Title: Elongation factor 1-delta 2 (At2g18110) in Arabidopsis thaliana [Q9SI20]

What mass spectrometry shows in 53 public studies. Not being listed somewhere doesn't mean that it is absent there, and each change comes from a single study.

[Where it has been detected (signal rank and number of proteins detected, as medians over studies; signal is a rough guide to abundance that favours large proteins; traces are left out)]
- mature pollen: rank 300 of 3700 (1 study)
- seed: rank 700 of 4600 (2 studies, 520 to 890)
- seedling (Arabidopsis thaliana with Actinacidiphila cocklensis): rank 690 of 2400 (1 study)
- cultured cells: rank 940 of 3500 (3 studies, 690 to 1400)
- seedling (Arabidopsis thaliana with Actinacidiphila bryophytorum): rank 840 of 2400 (1 study)
- cell suspension culture: rank 1200 of 4800 (1 study)
- whole plant: rank 1200 of 4600 (5 studies, 1100 to 2000)
- rosette: rank 1200 of 3800 (3 studies, 1100 to 3300)
- embryo: rank 890 of 1900 (1 study)
- root: rank 1500 of 4800 (7 studies, 440 to 5300)
- seedling: rank 1400 of 3800 (19 studies, middle half 920 to 1600)
- shoot: rank 1600 of 4400 (5 studies, 620 to 2900)
- leaf: rank 1400 of 2800 (10 studies, middle half 1100 to 1600)
- dry seed: rank 1500 of 2800 (1 study)

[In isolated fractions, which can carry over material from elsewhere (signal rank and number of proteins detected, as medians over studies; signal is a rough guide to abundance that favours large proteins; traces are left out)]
- cell suspension culture, soluble fraction: rank 220 of 6000 (1 study)

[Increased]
- proUBQ10::sfGFP-MfnG (OMY-producing) vs wild type, in roots of 14-day-old Arabidopsis thaliana seedlings grown on MS Gelzan plates: 1.7× (n=3)
- 48 h vs 26 h after imbibition, in seeds of Arabidopsis thaliana Col-0: 4.2× (n=3)

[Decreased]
- G. diazotrophicus PAL5 volatiles (21 days) vs no volatiles, in roots of Arabidopsis thaliana seedlings: 1.5× (n=3)
- carbon starvation vs control with carbon, in Arabidopsis thaliana Col-0 plants: 6× (n=4)
- carbon starvation vs control with carbon, in atg8 nine-gene mutant, in Arabidopsis thaliana plants: 3.7× (n=4)